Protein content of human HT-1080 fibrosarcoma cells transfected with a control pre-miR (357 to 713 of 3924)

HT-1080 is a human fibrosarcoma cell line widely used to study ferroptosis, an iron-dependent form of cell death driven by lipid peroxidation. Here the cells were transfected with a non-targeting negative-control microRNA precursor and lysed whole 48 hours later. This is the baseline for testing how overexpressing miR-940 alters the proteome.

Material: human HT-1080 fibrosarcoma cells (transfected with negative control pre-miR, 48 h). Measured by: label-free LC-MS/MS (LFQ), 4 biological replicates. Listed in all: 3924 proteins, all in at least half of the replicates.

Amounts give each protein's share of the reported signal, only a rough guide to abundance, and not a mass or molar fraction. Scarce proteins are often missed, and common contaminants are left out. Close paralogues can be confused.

Glutaredoxin-3 (GLRX3) [O76003]: 0.054%; Filamin-B (FLNB) [O75369]: 0.054%; Ras-related protein Rab-10 (RAB10) [P61026]: 0.054%; Flap endonuclease 1 (FEN1) [P39748]: 0.054%; Heterogeneous nuclear ribonucleoprotein A/B (HNRNPAB) [Q99729]: 0.054%; Ras-related protein Rab-5C (RAB5C) [P51148]: 0.053%; Actin-related protein 3 (ACTR3) [P61158]: 0.053%; Eukaryotic peptide chain release factor GTP-binding subunit ERF3A (GSPT1) [P15170]: 0.053%; RuvB-like 2 (RUVBL2) [Q9Y230]: 0.053%.
eIF5-mimic protein 2 (BZW1) [Q7L1Q6]: 0.053%; U2 snRNP-associated SURP motif-containing protein (U2SURP) [O15042]: 0.052%; Serpin H1 (SERPINH1) [P50454]: 0.052%; Ras-related C3 botulinum toxin substrate 1 (RAC1/RAC3) [P63000]: 0.052%; Calmodulin-3 (CALM3/CALM2/CALM1) [P0DP25]: 0.051%; Plastin-3 (PLS3) [P13797]: 0.051%; Ribosomal protein eS27-like (RPS27L) [Q71UM5]: 0.051%; Proteasome subunit alpha type-1 (PSMA1) [P25786]: 0.051%; Proteasome subunit beta type-1 (PSMB1) [P20618]: 0.051%.
Protein S100-A10 (S100A10) [P60903]: 0.051%; Eukaryotic translation initiation factor 4H (EIF4H) [Q15056]: 0.05%; Hsp90 co-chaperone Cdc37 (CDC37) [Q16543]: 0.05%; UDP-N-acetylhexosamine pyrophosphorylase (UAP1) [Q16222]: 0.05%; Eukaryotic translation initiation factor 3 subunit H (EIF3H) [O15372]: 0.05%; Proteasome subunit beta type-4 (PSMB4) [P28070]: 0.05%; Arginine--tRNA ligase, cytoplasmic (RARS1) [P54136]: 0.05%; Ubiquitin-like modifier-activating enzyme 1 (UBA1) [P22314]: 0.05%; Histidine--tRNA ligase, cytoplasmic (HARS1) [P12081]: 0.05%.
Transaldolase (TALDO1) [P37837]: 0.049%; ATP-binding cassette sub-family E member 1 (ABCE1) [P61221]: 0.049%; Obg-like ATPase 1 (OLA1) [Q9NTK5]: 0.049%; Aspartate--tRNA ligase, cytoplasmic (DARS1) [P14868]: 0.049%; Cysteine and histidine-rich domain-containing protein 1 (CHORDC1) [Q9UHD1]: 0.049%; Lupus La protein (SSB) [P05455]: 0.049%; Eukaryotic translation initiation factor 6 (EIF6) [P56537]: 0.048%; Proteasome subunit alpha type-4 (PSMA4) [P25789]: 0.048%; Proteasome subunit alpha type-3 (PSMA3) [P25788]: 0.048%.
Eukaryotic translation initiation factor 3 subunit F (EIF3F) [O00303]: 0.048%; Destrin (DSTN) [P60981]: 0.048%; Exportin-1 (XPO1) [O14980]: 0.048%; Caprin-1 (CAPRIN1) [Q14444]: 0.048%; Condensin complex subunit 1 (NCAPD2) [Q15021]: 0.048%; Importin subunit alpha-3 (KPNA4) [O00629]: 0.048%; Interleukin enhancer-binding factor 3 (ILF3) [Q12906]: 0.047%; Thioredoxin domain-containing protein 5 (TXNDC5) [Q8NBS9]: 0.047%; Septin-7 (SEPTIN7) [Q16181]: 0.047%.
Heterogeneous nuclear ribonucleoprotein F (HNRNPF) [P52597]: 0.047%; ATP synthase F(0) complex subunit f, mitochondrial (ATP5MF) [P56134]: 0.047%; Core histone macro-H2A.1 (MACROH2A1) [O75367]: 0.047%; Serine/threonine-protein phosphatase 2A catalytic subunit beta isoform (PPP2CB/PPP2CA) [P62714]: 0.047%; 28 kDa heat- and acid-stable phosphoprotein (PDAP1) [Q13442]: 0.047%; Spermine synthase (SMS) [P52788]: 0.047%; Lysine--tRNA ligase (KARS1) [Q15046]: 0.046%; Guanine nucleotide-binding protein G(I)/G(S)/G(O) subunit gamma-12 (GNG12) [Q9UBI6]: 0.046%; Tropomyosin alpha-1 chain (TPM1) [P09493]: 0.046%.
Protein DEK (DEK) [P35659]: 0.046%; Serine/threonine-protein phosphatase 2A 65 kDa regulatory subunit A alpha isoform (PPP2R1A) [P30153]: 0.046%; Calponin-3 (CNN3) [Q15417]: 0.046%; Phosphoserine aminotransferase (PSAT1) [Q9Y617]: 0.046%; Methionine--tRNA ligase, cytoplasmic (MARS1) [P56192]: 0.046%; E3 ubiquitin-protein ligase HECTD1 (HECTD1) [Q9ULT8]: 0.045%; 26S proteasome non-ATPase regulatory subunit 7 (PSMD7) [P51665]: 0.045%; ATP-dependent 6-phosphofructokinase, platelet type (PFKP) [Q01813]: 0.045%; Eukaryotic translation initiation factor 3 subunit G (EIF3G) [O75821]: 0.045%.
Staphylococcal nuclease domain-containing protein 1 (SND1) [Q7KZF4]: 0.045%; Tubulin alpha-4A chain (TUBA4A) [P68366]: 0.045%; E3 ubiquitin-protein ligase HUWE1 (HUWE1) [Q7Z6Z7]: 0.045%; Eukaryotic translation initiation factor 3 subunit K (EIF3K) [Q9UBQ5]: 0.045%; Farnesyl pyrophosphate synthase (FDPS) [P14324]: 0.045%; Alcohol dehydrogenase class-3 (ADH5) [P11766]: 0.045%; Splicing factor U2AF 35 kDa subunit (U2AF1) [Q01081]: 0.045%; Phosphatidylethanolamine-binding protein 1 (PEBP1) [P30086]: 0.044%; U1 small nuclear ribonucleoprotein A (SNRPA) [P09012]: 0.044%.
Aladin (AAAS) [Q9NRG9]: 0.044%; Importin-7 (IPO7) [O95373]: 0.044%; Lamin-B1 (LMNB1) [P20700]: 0.044%; Cation-dependent mannose-6-phosphate receptor (M6PR) [P20645]: 0.044%; Endoplasmic reticulum resident protein 29 (ERP29) [P30040]: 0.044%; Actin-related protein 2 (ACTR2) [P61160]: 0.044%; Eukaryotic peptide chain release factor subunit 1 (ETF1) [P62495]: 0.044%; Signal recognition particle 14 kDa protein (SRP14) [P37108]: 0.044%; Cytochrome c (CYCS) [P99999]: 0.044%.
ATP synthase F(1) complex subunit gamma, mitochondrial (ATP5F1C) [P36542]: 0.044%; Eukaryotic initiation factor 4A-II (EIF4A2) [Q14240]: 0.043%; Fructose-bisphosphate aldolase C (ALDOC) [P09972]: 0.043%; Protein AHNAK2 (AHNAK2) [Q8IVF2]: 0.043%; Ras-related protein Rab-2A (RAB2A/RAB2B) [P61019]: 0.043%; DNA repair nuclease/redox regulator APEX1 (APEX1) [P27695]: 0.043%; Ras-related protein Rab-1B (RAB1B) [Q9H0U4]: 0.043%; Protein arginine N-methyltransferase 1 (PRMT1) [Q99873]: 0.043%; Talin-1 (TLN1) [Q9Y490]: 0.042%.
Heat shock protein 75 kDa, mitochondrial (TRAP1) [Q12931]: 0.042%; ATP-dependent RNA helicase DHX15 (DHX15) [O43143]: 0.042%; Caspase-8 (CASP8) [Q14790]: 0.042%; Transformer-2 protein homolog beta (TRA2B) [P62995]: 0.042%; Heat shock protein 105 kDa (HSPH1) [Q92598]: 0.042%; Parathymosin (PTMS) [P20962]: 0.042%; Sodium/potassium-transporting ATPase subunit beta-3 (ATP1B3) [P54709]: 0.042%; Eukaryotic translation initiation factor 4 gamma 1 (EIF4G1) [Q04637]: 0.042%; WD repeat-containing protein 82 (WDR82) [Q6UXN9]: 0.042%.
14-3-3 protein eta (YWHAH) [Q04917]: 0.042%; Ribosomal RNA-processing protein 8 (RRP8) [O43159]: 0.041%; Ribonuclease inhibitor (RNH1) [P13489]: 0.041%; Zyxin (ZYX) [Q15942]: 0.041%; Serine/arginine-rich splicing factor 6 (SRSF6) [Q13247]: 0.041%; Protein transport protein Sec61 subunit beta (SEC61B) [P60468]: 0.041%; Aspartyl/asparaginyl beta-hydroxylase (ASPH) [Q12797]: 0.041%; Eukaryotic translation initiation factor 3 subunit A (EIF3A) [Q14152]: 0.041%; Myb-binding protein 1A (MYBBP1A) [Q9BQG0]: 0.04%.
Ribosomal L1 domain-containing protein 1 (RSL1D1) [O76021]: 0.04%; Eukaryotic translation initiation factor 3 subunit I (EIF3I) [Q13347]: 0.04%; Proteasome activator complex subunit 3 (PSME3) [P61289]: 0.04%; Coiled-coil domain-containing protein 144A (CCDC144A/CCDC144CP) [A2RUR9]: 0.04%; BRCA2 and CDKN1A-interacting protein (BCCIP) [Q9P287]: 0.04%; S-formylglutathione hydrolase (ESD) [P10768]: 0.04%; Eukaryotic translation initiation factor 2 subunit 1 (EIF2S1) [P05198]: 0.04%; Amino acid transporter heavy chain SLC3A2 (SLC3A2) [P08195]: 0.04%; RNA-binding protein 8A (RBM8A) [Q9Y5S9]: 0.039%.
Proteasome subunit beta type-2 (PSMB2) [P49721]: 0.039%; Calumenin (CALU) [O43852]: 0.039%; Citrate synthase, mitochondrial (CS) [O75390]: 0.039%; Coronin-1C (CORO1C) [Q9ULV4]: 0.039%; NADH-cytochrome b5 reductase 3 (CYB5R3) [P00387]: 0.039%; Lysosome-associated membrane glycoprotein 1 (LAMP1) [P11279]: 0.039%; CD151 antigen (CD151) [P48509]: 0.039%; Protein SEC13 homolog (SEC13) [P55735]: 0.039%; B-cell receptor-associated protein 31 (BCAP31) [P51572]: 0.039%.
26S proteasome regulatory subunit 7 (PSMC2) [P35998]: 0.039%; Proteolipid protein 2 (PLP2) [Q04941]: 0.039%; Transforming protein RhoA (RHOA) [P61586]: 0.039%; Cytoskeleton-associated protein 4 (CKAP4) [Q07065]: 0.039%; Aminoacyl tRNA synthase complex-interacting multifunctional protein 2 (AIMP2) [Q13155]: 0.039%; SUMO-conjugating enzyme UBC9 (UBE2I) [P63279]: 0.039%; 26S proteasome non-ATPase regulatory subunit 6 (PSMD6) [Q15008]: 0.038%; Rho GTPase-activating protein 1 (ARHGAP1) [Q07960]: 0.038%; ATP-dependent 6-phosphofructokinase, muscle type (PFKM) [P08237]: 0.038%.
RNA-binding protein 14 (RBM14) [Q96PK6]: 0.038%; Parkinson disease protein 7 (PARK7) [Q99497]: 0.038%; Platelet-activating factor acetylhydrolase IB subunit alpha2 (PAFAH1B2) [P68402]: 0.038%; Ubiquitin-like protein 4A (UBL4A) [P11441]: 0.038%; V-type proton ATPase subunit C 1 (ATP6V1C1) [P21283]: 0.038%; Surfeit locus protein 4 (SURF4) [O15260]: 0.038%; Dynein axonemal heavy chain 11 (DNAH11) [Q96DT5]: 0.038%; Cullin-associated NEDD8-dissociated protein 1 (CAND1) [Q86VP6]: 0.038%; Septin-11 (SEPTIN11) [Q9NVA2]: 0.038%.
Serine-threonine kinase receptor-associated protein (STRAP) [Q9Y3F4]: 0.038%; 26S proteasome non-ATPase regulatory subunit 13 (PSMD13) [Q9UNM6]: 0.038%; ATP synthase F(0) complex subunit k, mitochondrial (ATP5MK) [Q96IX5]: 0.037%; Brain acid soluble protein 1 (BASP1) [P80723]: 0.037%; Eukaryotic translation initiation factor 5 (EIF5) [P55010]: 0.037%; Eukaryotic translation initiation factor 4B (EIF4B) [P23588]: 0.037%; Enhancer of rudimentary homolog (ERH) [P84090]: 0.037%; Regulator of chromosome condensation (RCC1) [P18754]: 0.037%; Far upstream element-binding protein 2 (KHSRP) [Q92945]: 0.037%.
Transmembrane protein 33 (TMEM33) [P57088]: 0.037%; Cytochrome c oxidase subunit 4 isoform 1, mitochondrial (COX4I1) [P13073]: 0.036%; Eukaryotic translation initiation factor 3 subunit D (EIF3D) [O15371]: 0.036%; Protein disulfide-isomerase TMX3 (TMX3) [Q96JJ7]: 0.036%; Actin-related protein 2/3 complex subunit 2 (ARPC2) [O15144]: 0.036%; Translocon-associated protein subunit alpha (SSR1) [P43307]: 0.036%; Sarcoplasmic/endoplasmic reticulum calcium ATPase 2 (ATP2A2) [P16615]: 0.036%; AP-1 complex subunit mu-1 (AP1M1) [Q9BXS5]: 0.036%; C-1-tetrahydrofolate synthase, cytoplasmic (MTHFD1) [P11586]: 0.036%.
Cytosolic acyl coenzyme A thioester hydrolase (ACOT7) [O00154]: 0.036%; 26S proteasome regulatory subunit 6A (PSMC3) [P17980]: 0.036%; Y-box-binding protein 3 (YBX3) [P16989]: 0.036%; ATP synthase peripheral stalk subunit OSCP, mitochondrial (ATP5PO) [P48047]: 0.036%; Caveolae-associated protein 1 (CAVIN1) [Q6NZI2]: 0.036%; Bifunctional glutamate/proline--tRNA ligase (EPRS1) [P07814]: 0.036%; ATP-dependent RNA helicase DDX3X (DDX3X) [O00571]: 0.036%; Eukaryotic translation initiation factor 1A, Y-chromosomal (EIF1AY/EIF1AX) [O14602]: 0.036%; Eukaryotic translation initiation factor 2 subunit 2 (EIF2S2) [P20042]: 0.036%.
Glycine--tRNA ligase (GARS1) [P41250]: 0.036%; Heat shock 70 kDa protein 1B (HSPA1B/HSPA1A) [P0DMV9]: 0.036%; Proteasome subunit beta type-3 (PSMB3) [P49720]: 0.036%; Alpha-centractin (ACTR1A) [P61163]: 0.036%; Microtubule-associated protein RP/EB family member 1 (MAPRE1) [Q15691]: 0.036%; Dihydropyrimidinase-related protein 2 (DPYSL2) [Q16555]: 0.036%; Cytochrome b5 type B (CYB5B) [O43169]: 0.035%; Neutral cholesterol ester hydrolase 1 (NCEH1) [Q6PIU2]: 0.035%; Protein transport protein Sec61 subunit alpha isoform 1 (SEC61A1) [P61619]: 0.035%.
Peptidyl-prolyl cis-trans isomerase FKBP3 (FKBP3) [Q00688]: 0.035%; Septin-2 (SEPTIN2) [Q15019]: 0.035%; Ubiquitin-conjugating enzyme E2 K (UBE2K) [P61086]: 0.035%; Eukaryotic peptide chain release factor GTP-binding subunit ERF3B (GSPT2) [Q8IYD1]: 0.035%; Rho guanine nucleotide exchange factor 12 (ARHGEF12) [Q9NZN5]: 0.035%; Cytoplasmic dynein 1 heavy chain 1 (DYNC1H1) [Q14204]: 0.035%; NADH dehydrogenase [ubiquinone] iron-sulfur protein 3, mitochondrial (NDUFS3) [O75489]: 0.035%; 26S proteasome non-ATPase regulatory subunit 3 (PSMD3) [O43242]: 0.035%; CCHC-type zinc finger nucleic acid binding protein (CNBP) [P62633]: 0.035%.
Chloride intracellular channel protein 4 (CLIC4) [Q9Y696]: 0.035%; Glucose-6-phosphate 1-dehydrogenase (G6PD) [P11413]: 0.035%; Actin-related protein 2/3 complex subunit 3 (ARPC3) [O15145]: 0.035%; 26S proteasome regulatory subunit 10B (PSMC6) [P62333]: 0.035%; CD63 antigen (CD63) [P08962]: 0.034%; Coatomer subunit beta (COPB1) [P53618]: 0.034%; 26S proteasome non-ATPase regulatory subunit 4 (PSMD4) [P55036]: 0.034%; Centriole and centriolar satellite protein OFD1 (OFD1) [O75665]: 0.034%; Protein mago nashi homolog 2 (MAGOHB/MAGOH) [Q96A72]: 0.034%.
Stathmin (STMN1) [P16949]: 0.034%; N-terminal kinase-like protein (SCYL1) [Q96KG9]: 0.034%; Poly [ADP-ribose] polymerase 1 (PARP1) [P09874]: 0.034%; RNA-binding protein EWS (EWSR1) [Q01844]: 0.033%; 26S proteasome non-ATPase regulatory subunit 1 (PSMD1) [Q99460]: 0.033%; Small COPII coat GTPase SAR1A (SAR1A) [Q9NR31]: 0.033%; Protein Niban 2 (NIBAN2) [Q96TA1]: 0.033%; Proteasome subunit beta type-5 (PSMB5) [P28074]: 0.033%; Thioredoxin-like protein 1 (TXNL1) [O43396]: 0.033%.
Proteasome subunit beta type-7 (PSMB7) [Q99436]: 0.033%; 26S proteasome regulatory subunit 6B (PSMC4) [P43686]: 0.033%; Signal peptide peptidase (HM13) [Q8TCT9]: 0.033%; Transmembrane emp24 domain-containing protein 9 (TMED9) [Q9BVK6]: 0.033%; Trifunctional enzyme subunit alpha, mitochondrial (HADHA) [P40939]: 0.033%; Actin-related protein 2/3 complex subunit 4 (ARPC4) [P59998]: 0.033%; Uridine 5'-monophosphate synthase (UMPS) [P11172]: 0.033%; ATP-dependent RNA helicase DDX39A (DDX39A) [O00148]: 0.033%; NAD(P)H dehydrogenase [quinone] 1 (NQO1) [P15559]: 0.033%.
Twinfilin-2 (TWF2) [Q6IBS0]: 0.033%; Transmembrane emp24 domain-containing protein 10 (TMED10) [P49755]: 0.032%; Aminoacyl tRNA synthase complex-interacting multifunctional protein 1 (AIMP1) [Q12904]: 0.032%; Integrin alpha-2 (ITGA2) [P17301]: 0.032%; Translocon-associated protein subunit delta (SSR4) [P51571]: 0.032%; Isocitrate dehydrogenase [NADP] cytoplasmic (IDH1) [O75874]: 0.032%; Cold shock domain-containing protein E1 (CSDE1) [O75534]: 0.032%; ELAV-like protein 1 (ELAVL1) [Q15717]: 0.032%; Fumarate hydratase, mitochondrial (FH) [P07954]: 0.032%.
DNA topoisomerase 1 (TOP1) [P11387]: 0.032%; ATP synthase peripheral stalk subunit b, mitochondrial (ATP5PB) [P24539]: 0.032%; Ubiquilin-4 (UBQLN4) [Q9NRR5]: 0.032%; Heterogeneous nuclear ribonucleoprotein H3 (HNRNPH3) [P31942]: 0.032%; Copine-3 (CPNE3) [O75131]: 0.032%; Perilipin-3 (PLIN3) [O60664]: 0.032%; ATP synthase F(0) complex subunit e, mitochondrial (ATP5ME) [P56385]: 0.031%; Structural maintenance of chromosomes flexible hinge domain-containing protein 1 (SMCHD1) [A6NHR9]: 0.031%; Dolichyl-diphosphooligosaccharide--protein glycosyltransferase subunit DAD1 (DAD1) [P61803]: 0.031%.
rRNA 2'-O-methyltransferase fibrillarin (FBL) [P22087]: 0.031%; Polyadenylate-binding protein 2 (PABPN1) [Q86U42]: 0.031%; Isoleucine--tRNA ligase, cytoplasmic (IARS1) [P41252]: 0.031%; DNA-directed RNA polymerases I and III subunit RPAC1 (POLR1C) [O15160]: 0.031%; Eukaryotic translation initiation factor 4E (EIF4E) [P06730]: 0.031%; Splicing factor 3B subunit 2 (SF3B2) [Q13435]: 0.031%; S-phase kinase-associated protein 1 (SKP1) [P63208]: 0.031%; Cell growth-regulating nucleolar protein (LYAR) [Q9NX58]: 0.031%; Peptidyl-prolyl cis-trans isomerase FKBP10 (FKBP10) [Q96AY3]: 0.031%.
Mitochondrial import receptor subunit TOM22 homolog (TOMM22) [Q9NS69]: 0.031%; Non-selective voltage-gated ion channel VDAC3 (VDAC3) [Q9Y277]: 0.031%; Hydroxymethylglutaryl-CoA synthase, cytoplasmic (HMGCS1) [Q01581]: 0.031%; EH domain-containing protein 4 (EHD4) [Q9H223]: 0.031%; 26S proteasome regulatory subunit 8 (PSMC5) [P62195]: 0.031%; Eukaryotic translation initiation factor 3 subunit E (EIF3E) [P60228]: 0.031%; ERO1-like protein alpha (ERO1A) [Q96HE7]: 0.03%; Coatomer subunit alpha (COPA) [P53621]: 0.03%; Hexokinase-1 (HK1) [P19367]: 0.03%.
Sickle tail protein homolog (KIAA1217) [Q5T5P2]: 0.03%; Protein CMSS1 (CMSS1) [Q9BQ75]: 0.03%; FACT complex subunit SPT16 (SUPT16H) [Q9Y5B9]: 0.03%; Glycogen phosphorylase, brain form (PYGB) [P11216]: 0.03%; Receptor expression-enhancing protein 5 (REEP5) [Q00765]: 0.03%; Pre-mRNA-processing-splicing factor 8 (PRPF8) [Q6P2Q9]: 0.03%; Rho-related GTP-binding protein RhoC (RHOC) [P08134]: 0.03%; Actin-related protein 2/3 complex subunit 1B (ARPC1B) [O15143]: 0.03%; Spermidine synthase (SRM) [P19623]: 0.03%.
26S proteasome non-ATPase regulatory subunit 12 (PSMD12) [O00232]: 0.03%; Medium-chain specific acyl-CoA dehydrogenase, mitochondrial (ACADM) [P11310]: 0.03%; V-type proton ATPase subunit B, brain isoform (ATP6V1B2) [P21281]: 0.03%; Succinate dehydrogenase [ubiquinone] flavoprotein subunit, mitochondrial (SDHA) [P31040]: 0.03%; Protein disulfide-isomerase A4 (PDIA4) [P13667]: 0.03%; 26S proteasome non-ATPase regulatory subunit 14 (PSMD14) [O00487]: 0.03%; Early endosome antigen 1 (EEA1) [Q15075]: 0.03%; Adipocyte plasma membrane-associated protein (APMAP) [Q9HDC9]: 0.03%; Guanine nucleotide-binding protein G(i) subunit alpha-2 (GNAI2) [P04899]: 0.03%.
Calponin-2 (CNN2) [Q99439]: 0.029%; Protein S100-A16 (S100A16) [Q96FQ6]: 0.029%; EH domain-containing protein 1 (EHD1) [Q9H4M9]: 0.029%; Carbonyl reductase [NADPH] 1 (CBR1) [P16152]: 0.029%; Proteasome subunit beta type-6 (PSMB6) [P28072]: 0.029%; DNA replication licensing factor MCM5 (MCM5) [P33992]: 0.029%; Reticulocalbin-1 (RCN1) [Q15293]: 0.029%; Tubulin alpha-3C chain (TUBA3C/TUBA3D/TUBA3E) [P0DPH7]: 0.029%; Protein flightless-1 homolog (FLII) [Q13045]: 0.029%.
eIF5-mimic protein 1 (BZW2) [Q9Y6E2]: 0.029%; Dynactin subunit 2 (DCTN2) [Q13561]: 0.029%; Tight junction protein 2 (TJP2) [Q9UDY2]: 0.029%; Neutral amino acid transporter B(0) (SLC1A5) [Q15758]: 0.029%; Protein phosphatase 1G (PPM1G) [O15355]: 0.029%; Small ribosomal subunit protein eS28 (RPS28) [P62857]: 0.029%; RNA 2'-O-methyltransferase FBLL1 (FBLL1) [A6NHQ2]: 0.029%; Cytosolic non-specific dipeptidase (CNDP2) [Q96KP4]: 0.029%; Ornithine aminotransferase, mitochondrial (OAT) [P04181]: 0.028%.
Cyclin-dependent kinase 1 (CDK1) [P06493]: 0.028%; SUMO-activating enzyme subunit 1 (SAE1) [Q9UBE0]: 0.028%; Ras-related protein Rab-1A (RAB1A) [P62820]: 0.028%; Mitotic checkpoint protein BUB3 (BUB3) [O43684]: 0.028%; Serine/threonine-protein phosphatase PP1-beta catalytic subunit (PPP1CB) [P62140]: 0.028%; Ran GTPase-activating protein 1 (RANGAP1) [P46060]: 0.028%; Nucleolar protein 58 (NOP58) [Q9Y2X3]: 0.028%; Guanine nucleotide-binding protein G(I)/G(S)/G(T) subunit beta-1 (GNB1) [P62873]: 0.028%; FACT complex subunit SSRP1 (SSRP1) [Q08945]: 0.028%.
Phosphopentomutase (PGM2) [Q96G03]: 0.028%; Cold-inducible RNA-binding protein (CIRBP) [Q14011]: 0.028%; Hypoxia up-regulated protein 1 (HYOU1) [Q9Y4L1]: 0.028%; GMP synthase [glutamine-hydrolyzing] (GMPS) [P49915]: 0.027%; GTP-binding protein 4 (GTPBP4) [Q9BZE4]: 0.027%; Serine/threonine-protein phosphatase 2A 55 kDa regulatory subunit B alpha isoform (PPP2R2A) [P63151]: 0.027%; Nicotinamide phosphoribosyltransferase (NAMPT) [P43490]: 0.027%; Signal recognition particle receptor subunit beta (SRPRB) [Q9Y5M8]: 0.027%; 10 kDa heat shock protein, mitochondrial (HSPE1) [P61604]: 0.027%.
High mobility group protein HMGI-C (HMGA2) [P52926]: 0.027%; Protein phosphatase 1 regulatory subunit 12A (PPP1R12A) [O14974]: 0.027%; Melanoma-associated antigen B2 (MAGEB2) [O15479]: 0.027%; Eukaryotic translation initiation factor 3 subunit L (EIF3L) [Q9Y262]: 0.027%; Heterogeneous nuclear ribonucleoprotein U-like protein 2 (HNRNPUL2) [Q1KMD3]: 0.027%; DNA replication licensing factor MCM7 (MCM7) [P33993]: 0.027%; Very long chain fatty acid elongase 1 (ELOVL1) [Q9BW60]: 0.027%; pre-rRNA 2'-O-ribose RNA methyltransferase FTSJ3 (FTSJ3) [Q8IY81]: 0.027%; Transcription elongation regulator 1 (TCERG1) [O14776]: 0.027%.
Ceramide synthase 2 (CERS2) [Q96G23]: 0.027%; CD166 antigen (ALCAM) [Q13740]: 0.027%; Heterogeneous nuclear ribonucleoprotein U-like protein 1 (HNRNPUL1) [Q9BUJ2]: 0.027%; Pachytene checkpoint protein 2 homolog (TRIP13) [Q15645]: 0.027%; Eukaryotic translation initiation factor 3 subunit J (EIF3J) [O75822]: 0.027%; Small ubiquitin-related modifier 2 (SUMO2/SUMO4/SUMO3) [P61956]: 0.027%; CD81 antigen (CD81) [P60033]: 0.026%; Centrin-2 (CETN2) [P41208]: 0.026%; Methionine aminopeptidase 1 (METAP1) [P53582]: 0.026%.
DNA damage-binding protein 1 (DDB1) [Q16531]: 0.026%; Acetyl-CoA acetyltransferase, mitochondrial (ACAT1) [P24752]: 0.026%; D-3-phosphoglycerate dehydrogenase (PHGDH) [O43175]: 0.026%; Ras-related protein Rap-1b (RAP1B/RAP1BL) [P61224]: 0.026%; DnaJ homolog subfamily A member 2 (DNAJA2) [O60884]: 0.026%; Eukaryotic initiation factor 4A-III (EIF4A3) [P38919]: 0.026%; Proteasome activator complex subunit 1 (PSME1) [Q06323]: 0.026%; Splicing factor 3A subunit 1 (SF3A1) [Q15459]: 0.026%; Rho GDP-dissociation inhibitor 2 (ARHGDIB) [P52566]: 0.026%.
Cytoplasmic dynein 1 intermediate chain 2 (DYNC1I2) [Q13409]: 0.026%; Single-stranded DNA-binding protein, mitochondrial (SSBP1) [Q04837]: 0.026%; Structural maintenance of chromosomes protein 1A (SMC1A) [Q14683]: 0.026%; ADP-sugar pyrophosphatase (NUDT5) [Q9UKK9]: 0.026%; Ribosomal protein eL42-like (RPL36AL) [Q969Q0]: 0.026%; Cathepsin B (CTSB) [P07858]: 0.026%; Spectrin beta chain, non-erythrocytic 1 (SPTBN1) [Q01082]: 0.026%; Annexin A3 (ANXA3) [P12429]: 0.026%; Putative protein-lysine deacylase ABHD14B (ABHD14B) [Q96IU4]: 0.026%.
ATP-binding cassette sub-family F member 1 (ABCF1) [Q8NE71]: 0.026%; Putative RNA-binding protein Luc7-like 2 (LUC7L2) [Q9Y383]: 0.026%; Poly(U)-binding-splicing factor PUF60 (PUF60) [Q9UHX1]: 0.026%; Voltage-gated monoatomic cation channel TMEM109 (TMEM109) [Q9BVC6]: 0.026%; Histone H1.0 (H1-0) [P07305]: 0.026%; Vesicle-trafficking protein SEC22b (SEC22B) [O75396]: 0.026%; Eukaryotic translation initiation factor 5B (EIF5B) [O60841]: 0.026%; Acidic leucine-rich nuclear phosphoprotein 32 family member E (ANP32E) [Q9BTT0]: 0.026%; Cathepsin D (CTSD) [P07339]: 0.025%.
Actin-related protein 2/3 complex subunit 5 (ARPC5) [O15511]: 0.025%; Nuclear ubiquitous casein and cyclin-dependent kinase substrate 1 (NUCKS1) [Q9H1E3]: 0.025%; UTP--glucose-1-phosphate uridylyltransferase (UGP2) [Q16851]: 0.025%; Glutaminase kidney isoform, mitochondrial (GLS) [O94925]: 0.025%; Splicing factor 3B subunit 6 (SF3B6) [Q9Y3B4]: 0.025%; Leucine--tRNA ligase, cytoplasmic (LARS1) [Q9P2J5]: 0.025%.